yetN, Uncharacterized protein YetN, Bacillus subtilis

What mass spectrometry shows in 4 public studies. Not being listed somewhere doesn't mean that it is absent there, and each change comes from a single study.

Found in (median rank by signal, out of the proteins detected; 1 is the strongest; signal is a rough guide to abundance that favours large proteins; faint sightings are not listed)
* cultured cells — rank 1100 of 1700 (3 studies, 1100 to 1200)
* pellicle biofilm — rank 1700 of 2500 (1 study)

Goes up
* ymcA deletion vs wild type, late exponential phase, in Bacillus subtilis 168 cells grown in LB: 2.9-fold (n=4)
* ymcA deletion vs (p)ppGpp0 parent, late exponential phase, in Bacillus subtilis 168 cells grown in LB: quantified only in ppGpp0 ΔymcA late exp. (n=4)

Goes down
* 3% ethanol (60 min) vs untreated, in Bacillus subtilis PY79 wild-type cells: 1.9-fold (n=3)
* 3% ethanol (60 min) vs untreated, in stressosome deletion strain, in Bacillus subtilis PY79 cells with clean deletion of rsbRA-rsbS and all other stressosome components: 1.8-fold (n=3)
* transition phase vs late exponential phase, ymcA deletion, in Bacillus subtilis 168 cells grown in LB: 2.1-fold (n=4)
* 20 h vs 8 h of biofilm growth, in pellicle biofilm of Bacillus subtilis NCIB 3610: 1.7-fold (n=3)